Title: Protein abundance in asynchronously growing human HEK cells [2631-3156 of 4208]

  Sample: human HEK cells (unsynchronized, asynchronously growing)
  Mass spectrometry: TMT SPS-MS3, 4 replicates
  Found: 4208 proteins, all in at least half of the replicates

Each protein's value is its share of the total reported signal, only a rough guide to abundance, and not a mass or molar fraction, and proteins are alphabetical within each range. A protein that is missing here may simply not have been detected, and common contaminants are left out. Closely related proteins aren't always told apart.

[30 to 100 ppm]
Gene,Protein name
AARSD1,Alanyl-tRNA editing protein Aarsd1
AATF,Protein AATF
ABCB7,"Iron-sulfur clusters transporter ABCB7, mitochondrial"
ABHD6,Monoacylglycerol lipase ABHD6
ABR,Active breakpoint cluster region-related protein
ACAD8,"Isobutyryl-CoA dehydrogenase, mitochondrial"
ACBD6,Acyl-CoA-binding domain-containing protein 6
ACOT11,Acyl-coenzyme A thioesterase 11
ACSF2,"Medium-chain acyl-CoA ligase ACSF2, mitochondrial"
ACSL5,Long-chain-fatty-acid--CoA ligase 5
ACSM3,"Acyl-coenzyme A synthetase ACSM3, mitochondrial"
ACTR8,Actin-related protein 8
ADA,Adenosine deaminase
ADAM10,Disintegrin and metalloproteinase domain-containing protein 10
ADI1,Acireductone dioxygenase
ADPGK,ADP-dependent glucokinase
ADPRS,ADP-ribosylhydrolase ARH3
AFAP1,Actin filament-associated protein 1
AGAP3,"Arf-GAP with GTPase, ANK repeat and PH domain-containing protein 3"
AHNAK2,Protein AHNAK2
AK6,Adenylate kinase isoenzyme 6
AKAP17A,A-kinase anchor protein 17A
ALDH5A1,"Succinate-semialdehyde dehydrogenase, mitochondrial"
ALKBH5,RNA demethylase ALKBH5
ANAPC5,Anaphase-promoting complex subunit 5
ANK3,Ankyrin-3
ANKRD17,Ankyrin repeat domain-containing protein 17
ANKS1A,Ankyrin repeat and SAM domain-containing protein 1A
APC,Adenomatous polyposis coli protein
APLP2,Amyloid beta precursor like protein 2
ARB2A,Cotranscriptional regulator ARB2A
ARFGAP1,ADP-ribosylation factor GTPase-activating protein 1
ARFGEF2,Brefeldin A-inhibited guanine nucleotide-exchange protein 2
ARHGAP10,Rho GTPase-activating protein 10
ARHGAP17,Rho GTPase-activating protein 17
ARL8B,ADP-ribosylation factor-like protein 8B
ARMC1,Armadillo repeat-containing protein 1
ASCC3,Activating signal cointegrator 1 complex subunit 3
ASL,Argininosuccinate lyase
ATG5,Autophagy protein 5
ATP6V0D1,V-type proton ATPase subunit
ATP6V1D,V-type proton ATPase subunit D
AUP1,Lipid droplet-regulating VLDL assembly factor AUP1
BAZ2A,Bromodomain adjacent to zinc finger domain protein 2A
BIN1,Myc box-dependent-interacting protein 1
BPHL,Serine hydrolase BPHL
BRCC3,Lys-63-specific deubiquitinase BRCC36
BRD8,Bromodomain-containing protein 8
C1orf198,Uncharacterized protein C1orf198
C2CD5,C2 domain-containing protein 5
CADM4,Cell adhesion molecule 4
CALCOCO2,Calcium-binding and coiled-coil domain-containing protein 2
CAPNS1,Calpain small subunit 1
CAVIN3,Caveolae-associated protein 3
CBLB,E3 ubiquitin-protein ligase CBL-B
CCDC25,Coiled-coil domain-containing protein 25
CCDC51,Mitochondrial potassium channel
CCDC6,Coiled-coil domain-containing protein 6
CCDC93,Coiled-coil domain-containing protein 93
CCNA2,Cyclin-A2
CCNB2,G2/mitotic-specific cyclin-B2
CCNK,Cyclin-K
CCNT1,Cyclin-T1
CCZ1,Vacuolar fusion protein CCZ1 homolog
CD2BP2,CD2 antigen cytoplasmic tail-binding protein 2
CDC23,Cell division cycle protein 23 homolog
CDCA2,Cell division cycle-associated protein 2
CDH3,Cadherin-3
CDK13,Cyclin-dependent kinase 13
CDK5RAP3,CDK5 regulatory subunit-associated protein 3
CDK9,Cyclin-dependent kinase 9
CEP43,Centrosomal protein 43
CEP97,Centrosomal protein of 97 kDa
CERT1,Ceramide transfer protein
CFDP1,Craniofacial development protein 1
CHAC2,Glutathione-specific gamma-glutamylcyclotransferase 2
CHMP2B,Charged multivesicular body protein 2b
CHP1,Calcineurin B homologous protein 1
CHRAC1,Chromatin accessibility complex protein 1
CHTOP,Chromatin target of PRMT1 protein
CLASP2,CLIP-associating protein 2
CLK1,Dual specificity protein kinase CLK1
CLK3,Dual specificity protein kinase CLK3
CMAS,N-acylneuraminate cytidylyltransferase
CMPK1,UMP-CMP kinase
CMTR1,Cap-specific mRNA (nucleoside-2'-O-)-methyltransferase 1
CNOT10,CCR4-NOT transcription complex subunit 10
CNOT2,CCR4-NOT transcription complex subunit 2
CNOT9,CCR4-NOT transcription complex subunit 9
COASY,Bifunctional coenzyme A synthase
COL18A1,Collagen alpha-1(XVIII) chain
COMT,Catechol O-methyltransferase
COPS7A,COP9 signalosome complex subunit 7a
COQ5,"2-methoxy-6-polyprenyl-1,4-benzoquinol methylase, mitochondrial"
CORO1A,Coronin-1A
CPSF1,Cleavage and polyadenylation specificity factor subunit 1
CRAT,Carnitine O-acetyltransferase
CSNK1G1,Casein kinase I isoform gamma-1
CTCF,Transcriptional repressor CTCF
CTSL,Procathepsin L
CTU1,Cytoplasmic tRNA 2-thiolation protein 1
CTU2,Cytoplasmic tRNA 2-thiolation protein 2
CUL7,Cullin-7
CYB561,Cytochrome b561
CYB5B,Cytochrome b5 type B
CYCS,Cytochrome c
CZIB,CXXC motif containing zinc binding protein
DCP1A,mRNA-decapping enzyme 1A
DCP1B,mRNA-decapping enzyme 1B
DCPS,m7GpppX diphosphatase
DCTPP1,dCTP pyrophosphatase 1
DENND10P1,Putative DENN domain-containing protein 10 B
DGCR8,Microprocessor complex subunit DGCR8
DHPS,Deoxyhypusine synthase
DHTKD1,2-oxoadipate dehydrogenase complex component E1
DHX33,ATP-dependent RNA helicase DHX33
DHX57,Putative ATP-dependent RNA helicase DHX57
DIS3L2,DIS3-like exonuclease 2
DNAJA3,"DnaJ homolog subfamily A member 3, mitochondrial"
DNAJB12,"DnaJ (Hsp40) homolog, subfamily B, member 12, isoform CRA_c"
DOCK1,Dedicator of cytokinesis protein 1
DPF2,Zinc finger protein ubi-d4
DPH1,2-(3-amino-3-carboxypropyl)histidine synthase subunit 1
DPY19L1,Probable C-mannosyltransferase DPY19L1
DUT,"Deoxyuridine 5'-triphosphate nucleotidohydrolase, mitochondrial"
DYNC1I2,Cytoplasmic dynein 1 intermediate chain 2
DYRK1A,Dual specificity tyrosine-phosphorylation-regulated kinase 1A
E9PSI1,Transmembrane 9 superfamily member
EDC3,Enhancer of mRNA-decapping protein 3
EIF1,Eukaryotic translation initiation factor 1
EIF1AD,Probable RNA-binding protein EIF1AD
EIF2AK4,eIF-2-alpha kinase GCN2
EIF2B2,Translation initiation factor eIF2B subunit beta
EIF4ENIF1,Eukaryotic translation initiation factor 4E transporter
EIF6,Eukaryotic translation initiation factor 6
ELOC,Elongin-C
ELP6,Elongator complex protein 6
EMC2,ER membrane protein complex subunit 2
ENDOG,"Endonuclease G, mitochondrial"
ENO3,Beta-enolase
EPHX2,Bifunctional epoxide hydrolase 2
EPS8,Epidermal growth factor receptor kinase substrate 8
EPS8L2,Epidermal growth factor receptor kinase substrate 8-like protein 2
ERH,Enhancer of rudimentary homolog
ESCO2,N-acetyltransferase ESCO2
EXOC4,Exocyst complex component 4
EXOSC7,Exosome complex component RRP42
EXT2,Exostosin-2
EXTL2,Exostosin-like 2
FAF2,FAS-associated factor 2
FAHD2A,"Oxaloacetate tautomerase FAHD2A, mitochondrial"
FAM114A2,Protein FAM114A2
FDX1,"Adrenodoxin, mitochondrial"
FIBP,Acidic fibroblast growth factor intracellular-binding protein
FKBP15,Peptidylprolyl isomerase
FLOT1,Flotillin-1
FLYWCH2,FLYWCH family member 2
FNTA,Protein farnesyltransferase/geranylgeranyltransferase type-1 subunit alpha
FSAF1,40S small subunit processome assembly factor 1
FUS,RNA-binding protein FUS
FUT6,4-galactosyl-N-acetylglucosaminide 3-alpha-L-fucosyltransferase FUT6
GALNT1,Polypeptide N-acetylgalactosaminyltransferase 1
GALNT7,N-acetylgalactosaminyltransferase 7
GAMT,Guanidinoacetate N-methyltransferase
GBA1,Lysosomal acid glucosylceramidase
GINS3,DNA replication complex GINS protein PSF3
GLRX,Glutaredoxin-1
GMFB,Glia maturation factor beta
GMPR2,GMP reductase
GNAI1,Guanine nucleotide-binding protein G(i) subunit alpha-1
GNAI2,Guanine nucleotide-binding protein G(i) subunit alpha-2
GNG12,Guanine nucleotide-binding protein G(I)/G(S)/G(O) subunit gamma-12
GNG5,Guanine nucleotide-binding protein G(I)/G(S)/G(O) subunit gamma-5
GNL2,Nucleolar GTP-binding protein 2
GOLGA4,Golgin subfamily A member 4
GOLM1,Golgi membrane protein 1
GOLPH3,Golgi phosphoprotein 3
GORASP2,Golgi reassembly-stacking protein 2
GOSR1,Golgi SNAP receptor complex member 1
GPAT2,"Glycerol-3-phosphate acyltransferase 2, mitochondrial"
GRIPAP1,GRIP1-associated protein 1
GRK2,Beta-adrenergic receptor kinase 1
GSE1,Genetic suppressor element 1
GSK3A,Glycogen synthase kinase-3 alpha
GTF2A2,Transcription initiation factor IIA subunit 2
GTF2H1,General transcription factor IIH subunit 1
GTF2H2,General transcription factor IIH subunit 2
GTF3C2,General transcription factor 3C polypeptide 2
GTSF1,"Family with sequence similarity 112, member B, isoform CRA_b"
GUSB,Beta-glucuronidase
H7C417,CRAL-TRIO domain-containing protein
HAGH,"Hydroxyacylglutathione hydrolase, mitochondrial"
HCCS,Holocytochrome c-type synthase
HDHD5,Haloacid dehalogenase-like hydrolase domain-containing 5
HEATR3,HEAT repeat-containing protein 3
HEBP2,Heme-binding protein 2
HGH1,Protein HGH1 homolog
HIBADH,"3-hydroxyisobutyrate dehydrogenase, mitochondrial"
HIC2,Hypermethylated in cancer 2 protein
HIF1AN,Hypoxia-inducible factor 1-alpha inhibitor
HLA-A,"HLA class I histocompatibility antigen, A alpha chain"
HMGCL,"Hydroxymethylglutaryl-CoA lyase, mitochondrial"
HOMER1,Homer protein homolog 1
HPS6,BLOC-2 complex member HPS6
HSPA12A,Heat shock 70 kDa protein 12A
HSPBP1,Hsp70-binding protein 1
HUS1,Checkpoint protein HUS1
IKBKG,NF-kappa-B essential modulator
ILVBL,2-hydroxyacyl-CoA lyase 2
INTS13,Integrator complex subunit 13
INTS2,Integrator complex subunit 2
ISG15,Ubiquitin-like protein ISG15
ITGA3,Integrin alpha-3
ITSN2,Intersectin-2
JPT1,Jupiter microtubule associated homolog 1
KAT2A,Histone acetyltransferase KAT2A
KDELR1,ER lumen protein-retaining receptor 1
KEAP1,Kelch-like ECH-associated protein 1
KIAA1671,Uncharacterized protein KIAA1671
KIF15,Kinesin-like protein KIF15
KIF22,Kinesin-like protein KIF22
KIN,DNA/RNA-binding protein KIN17
KLC2,Kinesin light chain 2
L1CAM,Neural cell adhesion molecule L1
LAMTOR2,Ragulator complex protein LAMTOR2
LANCL2,LanC-like protein 2
LARP4,La-related protein 4
LARP7,La-related protein 7
LBR,Delta(14)-sterol reductase LBR
LENG8,Leukocyte receptor cluster member 8
LEO1,RNA polymerase-associated protein LEO1
LIMA1,LIM domain and actin-binding protein 1
LIPA,Lysosomal acid lipase/cholesteryl ester hydrolase
LMCD1,LIM and cysteine-rich domains protein 1
LPCAT3,Lysophospholipid acyltransferase 5
LSM12,Protein LSM12
LSM14A,Protein LSM14 homolog A
LSM6,U6 snRNA-associated Sm-like protein LSm6
LUC7L,Putative RNA-binding protein Luc7-like 1
LYRM2,LYR motif-containing protein 2
LZIC,Protein LZIC
LZTFL1,Leucine zipper transcription factor-like protein 1
LZTS2,Leucine zipper putative tumor suppressor 2
MAFG,Transcription factor MafG
MAIP1,"m-AAA protease-interacting protein 1, mitochondrial"
MAP3K4,Mitogen-activated protein kinase kinase kinase 4
MAP7,Ensconsin
MAPK3,Mitogen-activated protein kinase 3
MAPRE2,Microtubule-associated protein RP/EB family member 2
MARCHF5,E3 ubiquitin-protein ligase MARCHF5
MARCKSL1,MARCKS-related protein
MBTPS1,Membrane-bound transcription factor site-1 protease
MCM10,Protein MCM10 homolog
MED1,Mediator of RNA polymerase II transcription subunit 1
MED13,Mediator of RNA polymerase II transcription subunit 13
METTL13,eEF1A lysine and N-terminal methyltransferase
METTL8,Methyltransferase-like protein
MFN2,Mitofusin-2
MFSD10,Major facilitator superfamily domain-containing protein 10
MGST3,Microsomal glutathione S-transferase 3
MINPP1,Multiple inositol polyphosphate phosphatase 1
MIX23,Protein MIX23
MKRN2,E3 ubiquitin-protein ligase makorin-2
MLKL,Mixed lineage kinase domain-like protein
MOCS3,Adenylyltransferase and sulfurtransferase MOCS3
MPST,3-mercaptopyruvate sulfurtransferase
MRPL23,Large ribosomal subunit protein uL23m
MRPL27,Large ribosomal subunit protein bL27m
MRPL28,Large ribosomal subunit protein bL28m
MRPL3,"39S ribosomal protein L3, mitochondrial"
MRPL40,Large ribosomal subunit protein mL40
MRPL44,Large ribosomal subunit protein mL44
MRPL51,Large ribosomal subunit protein mL51
MRPL55,Large ribosomal subunit protein mL55
MRPS10,Small ribosomal subunit protein uS10m
MRPS26,Small ribosomal subunit protein mS26
MRPS30,Large ribosomal subunit protein mL65
MRPS34,"28S ribosomal protein S34, mitochondrial"
MRPS5,Small ribosomal subunit protein uS5m
MSTO1,Protein misato homolog 1
MT1G,Metallothionein-1G
MTARC2,Mitochondrial amidoxime reducing component 2
MTMR9,Myotubularin-related protein 9
MTX1,Metaxin-1
MTX2,Metaxin-2
MYO1D,Unconventional myosin-Id
MYO5C,Unconventional myosin-Vc
NAE1,NEDD8-activating enzyme E1 regulatory subunit
NBAS,NBAS subunit of NRZ tethering complex
NCAPH,Condensin complex subunit 2
NCBP2,Nuclear cap-binding protein subunit 2
NCEH1,Neutral cholesterol ester hydrolase 1
NCK1,SH2/SH3 adapter protein NCK1
NDUFA11,NADH dehydrogenase [ubiquinone] 1 alpha subcomplex subunit 11
NDUFA6,NADH dehydrogenase [ubiquinone] 1 alpha subcomplex subunit 6
NDUFB7,NADH dehydrogenase [ubiquinone] 1 beta subcomplex subunit 7
NDUFB9,NADH dehydrogenase [ubiquinone] 1 beta subcomplex subunit 9
NDUFS4,"NADH dehydrogenase [ubiquinone] iron-sulfur protein 4, mitochondrial"
NDUFS7,"NADH dehydrogenase [ubiquinone] iron-sulfur protein 7, mitochondrial"
NLE1,Notchless protein homolog 1
NOA1,Nitric oxide-associated protein 1
NOP14,Nucleolar protein 14
NOP16,Nucleolar protein 16
NOTCH2,Neurogenic locus notch homolog protein 2
NRF1,Nuclear respiratory factor 1
NSL1,Kinetochore-associated protein NSL1 homolog
NT5DC2,5'-nucleotidase domain-containing protein 2
NUBPL,Iron-sulfur cluster transfer protein NUBPL
NUDCD3,NudC domain-containing protein 3
NUDT19,Acyl-coenzyme A diphosphatase NUDT19
NUF2,Kinetochore protein Nuf2
NUP160,Nuclear pore complex protein Nup160
NUP42,Nucleoporin NUP42
NUP43,Nucleoporin Nup43
NUSAP1,Nucleolar and spindle-associated protein 1
OCIAD1,OCIA domain-containing protein 1
OCRL,Inositol polyphosphate 5-phosphatase OCRL
OGFOD1,Prolyl 3-hydroxylase OGFOD1
ORC4,Origin recognition complex subunit 4
OSBPL3,Oxysterol-binding protein-related protein 3
OSGEPL1,"tRNA N6-adenosine threonylcarbamoyltransferase, mitochondrial"
OVCA2,Esterase OVCA2
OXSR1,Serine/threonine-protein kinase OSR1
P4HA2,Prolyl 4-hydroxylase subunit alpha-2
P4HTM,Transmembrane prolyl 4-hydroxylase
PAK1IP1,p21-activated protein kinase-interacting protein 1
PARP2,Poly [ADP-ribose] polymerase 2
PARP4,Protein mono-ADP-ribosyltransferase PARP4
PAXBP1,PAX3- and PAX7-binding protein 1
PBXIP1,Pre-B-cell leukemia transcription factor-interacting protein 1
PCYT2,Ethanolamine-phosphate cytidylyltransferase
PDCD6,Programmed cell death protein 6
PDXK,Pyridoxal kinase
PDZD8,PDZ domain-containing protein 8
PER3,Period circadian protein homolog 3
PHC2,Polyhomeotic-like protein 2
PHKA1,Phosphorylase b kinase regulatory subunit
PHLDB2,Pleckstrin homology-like domain family B member 2
PIGG,"GPI ethanolamine phosphate transferase 2, catalytic subunit"
PIGT,GPI transamidase component PIG-T
PIK3C3,Phosphatidylinositol 3-kinase catalytic subunit type 3
PIKFYVE,1-phosphatidylinositol 3-phosphate 5-kinase
PLCG2,"1-phosphatidylinositol 4,5-bisphosphate phosphodiesterase gamma-2"
PLD3,5'-3' exonuclease PLD3
PLEKHA1,Pleckstrin homology domain-containing family A member 1
PLK1,Serine/threonine-protein kinase PLK1
PMVK,Phosphomevalonate kinase
POLD3,DNA polymerase delta subunit 3
POLR3F,DNA-directed RNA polymerase III subunit RPC6
PPIL2,RING-type E3 ubiquitin-protein ligase PPIL2
PPP1CA,Serine/threonine-protein phosphatase PP1-alpha catalytic subunit
PPP1R10,Serine/threonine-protein phosphatase 1 regulatory subunit 10
PPP1R8,Nuclear inhibitor of protein phosphatase 1
PPP1R9A,Neurabin-1
PPP4R2,Serine/threonine-protein phosphatase 4 regulatory subunit 2
PPWD1,Peptidylprolyl isomerase domain and WD repeat-containing protein 1
PQBP1,Polyglutamine-binding protein 1
PRC1,Protein regulator of cytokinesis 1
PRIM2,DNA primase large subunit
PRKAR2B,cAMP-dependent protein kinase type II-beta regulatory subunit
PRKRA,Interferon-inducible double-stranded RNA-dependent protein kinase activator A
PRRC2B,Protein PRRC2B
PSMG1,Proteasome assembly chaperone 1
PTGFRN,Prostaglandin F2 receptor negative regulator
PTPN9,Tyrosine-protein phosphatase non-receptor type 9
PTPRG,Receptor-type tyrosine-protein phosphatase gamma
PUDP,Pseudouridine-5'-phosphatase
PYM1,Partner of Y14 and mago
QTRT1,Queuine tRNA-ribosyltransferase catalytic subunit 1
RAB21,Ras-related protein Rab-21
RAB22A,Ras-related protein Rab-22A
RAB33B,Ras-related protein Rab-33B
RABGAP1,Rab GTPase-activating protein 1
RAD54B,DNA repair and recombination protein RAD54B
RANBP1,Ran-specific GTPase-activating protein
RASAL2,Ras GTPase-activating protein nGAP
RBM7,"RNA binding motif protein 7, isoform CRA_c"
RBPJ,Recombining binding protein suppressor of hairless
RCC1L,RCC1-like G exchanging factor-like protein
REEP5,Receptor expression-enhancing protein 5
RFK,Riboflavin kinase
RHOT2,Mitochondrial Rho GTPase 2
RICTOR,Rapamycin-insensitive companion of mTOR
RNF2,E3 ubiquitin-protein ligase RING2
RNF214,RING finger protein 214
RNPS1,RNA-binding protein with serine-rich domain 1
RP2,Protein XRP2
RPF1,Ribosome production factor 1
RPGRIP1L,Protein fantom
RPL37,Large ribosomal subunit protein eL37
RPP14,Ribonuclease P protein subunit p14
RPRD1B,Regulation of nuclear pre-mRNA domain-containing protein 1B
RPS15,40S ribosomal protein S15
RPS28,Small ribosomal subunit protein eS28
RPS6KA4,Ribosomal protein S6 kinase alpha-4
RPTOR,Regulatory-associated protein of mTOR
RPUSD2,Pseudouridylate synthase RPUSD2
RRN3,RNA polymerase I-specific transcription initiation factor RRN3
RTCA,RNA 3'-terminal phosphate cyclase
RTN3,Reticulon-3
RXRB,Retinoic acid receptor RXR-beta
S100A11,Protein S100-A11
SAMD4B,Protein Smaug homolog 2
SAR1A,Small COPII coat GTPase SAR1A
SASS6,Spindle assembly abnormal protein 6 homolog
SBNO1,Protein strawberry notch homolog 1
SCAMP1,Secretory carrier-associated membrane protein 1
SEC13,Protein SEC13 homolog
SEC22B,Vesicle-trafficking protein SEC22b
SENP3,Sentrin-specific protease 3
SEPTIN10,"Septin 10, isoform CRA_c"
SETD3,Actin-histidine N-methyltransferase
SFXN3,Sideroflexin
SFXN4,Sideroflexin-4
SH3BGRL3,SH3 domain-binding glutamic acid-rich-like protein 3
SHCBP1,SHC SH2 domain-binding protein 1
SIRT6,NAD-dependent protein deacylase sirtuin-6
SLC16A1,Monocarboxylate transporter 1
SLC25A1,"Tricarboxylate transport protein, mitochondrial"
SLC27A2,Long-chain fatty acid transport protein 2
SLC27A6,Long-chain fatty acid transport protein 6
SLC35A4,SLC35A4 upstream open reading frame protein
SMAD2,Mothers against decapentaplegic homolog 2
SMARCA2,SWI/SNF-related matrix-associated actin-dependent regulator of chromatin subfamily A member 2
SMYD3,Histone-lysine N-methyltransferase SMYD3
SNAP23,Synaptosomal-associated protein 23
SNCG,Gamma-synuclein
SNIP1,Smad nuclear-interacting protein 1
SNX17,Sorting nexin-17
SNX18,Sorting nexin-18
SOX4,Transcription factor SOX-4
SPAG5,Sperm-associated antigen 5
SPATA31H1,SPATA31 subfamily H member 1
SPECC1L,Cytospin-A
SPIN1,Spindlin-1
SRCAP,Helicase SRCAP
SRGAP2,SLIT-ROBO Rho GTPase-activating protein 2
SRP19,Signal recognition particle 19 kDa protein
SRPK1,SRSF protein kinase 1
SRRM1,Serine/arginine repetitive matrix protein 1
SRSF6,Serine/arginine-rich splicing factor 6
STAT2,Signal transducer and activator of transcription 2
STK4,Serine/threonine-protein kinase 4
STX2,Syntaxin-2
STXBP2,Syntaxin-binding protein 2
SUPT4H1,Transcription elongation factor SPT4
SURF6,Surfeit locus protein 6
SYNRG,Synergin gamma
TAB1,TGF-beta-activated kinase 1 and MAP3K7-binding protein 1
TACC3,Transforming acidic coiled-coil-containing protein 3
TACO1,Translational activator of cytochrome c oxidase 1
TBC1D10B,TBC1 domain family member 10B
TBC1D5,TBC1 domain family member 5
TBC1D9B,TBC1 domain family member 9B
TBL1XR1,F-box-like/WD repeat-containing protein TBL1XR1
TCP11L1,T-complex protein 11-like protein 1
TERF1,Telomeric repeat-binding factor 1
TFIP11,Tuftelin-interacting protein 11
THEM4,Acyl-coenzyme A thioesterase THEM4
THNSL1,Threonine synthase-like 1
THOC5,THO complex subunit 5
TIMM50,Mitochondrial import inner membrane translocase subunit TIM50
TIPRL,TIP41-like protein
TMA7,Translation machinery-associated protein 7
TMED4,Transmembrane emp24 domain-containing protein 4
TMED5,Transmembrane emp24 domain-containing protein 5
TMEM109,Voltage-gated monoatomic cation channel TMEM109
TMEM87A,Transmembrane protein 87A
TMX2,Thioredoxin-related transmembrane protein 2
TNS3,Tensin-3
TOLLIP,Toll-interacting protein
TP53I11,Tumor protein p53-inducible protein 11
TP53I3,Quinone oxidoreductase PIG3
TPRG1L,Tumor protein p63-regulated gene 1-like protein
TPRKB,EKC/KEOPS complex subunit TPRKB
TRAPPC3,Trafficking protein particle complex subunit
TRAPPC4,Trafficking protein particle complex subunit 4
TRIM72,Tripartite motif-containing protein 72
TRIOBP,TRIO and F-actin-binding protein
TRIP6,Thyroid receptor-interacting protein 6
TRMT11,tRNA (guanine(10)-N(2))-methyltransferase TRMT11
TRMT2A,tRNA (uracil-5-)-methyltransferase homolog A
TSR3,18S rRNA aminocarboxypropyltransferase
TTC27,Tetratricopeptide repeat protein 27
TTC39A,Tetratricopeptide repeat protein 39A
TTI1,TELO2-interacting protein 1 homolog
TTK,Dual specificity protein kinase TTK
TUBB4A,Tubulin beta-4A chain
TUT4,Terminal uridylyltransferase 4
TYMS,Thymidylate synthase
UAP1L1,UDP-N-acetylhexosamine pyrophosphorylase-like protein 1
UBE2C,Ubiquitin-conjugating enzyme E2 C
UBE2S,Ubiquitin-conjugating enzyme E2 S
UBE4A,Ubiquitin conjugation factor E4 A
UBE4B,Ubiquitin conjugation factor E4 B
UBFD1,Ubiquitin domain-containing protein UBFD1
UBXN1,UBX domain-containing protein 1
UBXN7,UBX domain-containing protein 7
UFM1,Ubiquitin-fold modifier 1
UGT8,2-hydroxyacylsphingosine 1-beta-galactosyltransferase
ULBP2,UL16-binding protein 2
UQCRFS1,"Cytochrome b-c1 complex subunit Rieske, mitochondrial"
URGCP,Up-regulator of cell proliferation
USP36,Ubiquitin carboxyl-terminal hydrolase 36
VIRMA,Protein virilizer homolog
VPS13D,Intermembrane lipid transfer protein VPS13D
VPS33A,Vacuolar protein sorting-associated protein 33A
VPS41,Vacuolar protein sorting-associated protein 41 homolog
VRK2,Serine/threonine-protein kinase VRK2
VWA8,von Willebrand factor A domain-containing protein 8
WASHC2C,WASH complex subunit 2C
WDR46,WD repeat-containing protein 46
WDR6,WD repeat-containing protein 6
XPC,DNA repair protein complementing XP-C cells
YIPF3,Protein YIPF3
YTHDF2,YTH domain-containing family protein 2
ZC3H7A,Zinc finger CCCH domain-containing protein 7A
ZDHHC13,Palmitoyltransferase ZDHHC13
ZER1,Protein zer-1 homolog
ZGPAT,Zinc finger CCCH-type with G patch domain-containing protein
ZMPSTE24,CAAX prenyl protease 1 homolog
ZNF281,Zinc finger protein 281
ZNF326,DBIRD complex subunit ZNF326
ZNF806,Zinc finger protein 806
ZNHIT2,Zinc finger HIT domain-containing protein 2
ZW10,Centromere/kinetochore protein zw10 homolog